Title: APOB, Apolipoprotein B-100 in Macaca mulatta

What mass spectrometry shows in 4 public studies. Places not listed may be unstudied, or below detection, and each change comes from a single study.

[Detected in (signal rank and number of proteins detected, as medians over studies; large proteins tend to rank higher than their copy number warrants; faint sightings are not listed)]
* adrenal gland; #840 of 7100 (1 study)
* cerebrospinal fluid; #340 of 750 (1 study)
* femoral vein; #720 of 3300 (1 study)
* aortic arch; #960 of 4800 (1 study)
* liver; #1000 of 4900 (1 study)
* carotid artery; #1100 of 4500 (1 study)
* facial skin; #980 of 3400 (1 study)
* skin of back; #1200 of 5300 (1 study)
* femoral artery; #1100 of 3500 (1 study)
* lung; #1600 of 6200 (1 study)
* duodenum; #1800 of 5900 (1 study)
* kidney; #2600 of 5900 (1 study)
* cecum; #3000 of 6500 (1 study)
* pituitary gland; #3300 of 7200 (1 study)
* spleen; #3300 of 6400 (1 study)
* fallopian tube; #3300 of 6400 (1 study)
* uterus; #3100 of 4800 (1 study)
* superior temporal gyrus; #3500 of 6000 (1 study)
* pancreas; #3300 of 5300 (1 study)
* stomach; #4300 of 6600 (1 study)

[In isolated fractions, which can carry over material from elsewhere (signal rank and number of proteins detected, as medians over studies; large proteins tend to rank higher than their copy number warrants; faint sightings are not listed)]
* blood plasma, depleted of abundant proteins; #4 of 300 (1 study)
* amniotic fluid, depleted of abundant proteins; #220 of 1300 (1 study)

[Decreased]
* gestation day 110 vs day 85, in albumin-depleted amniotic fluid from pregnant rhesus macaques: 3.2× (n=7)
* gestation day 135 vs day 85, in albumin-depleted amniotic fluid from pregnant rhesus macaques: 2.7× (n=7)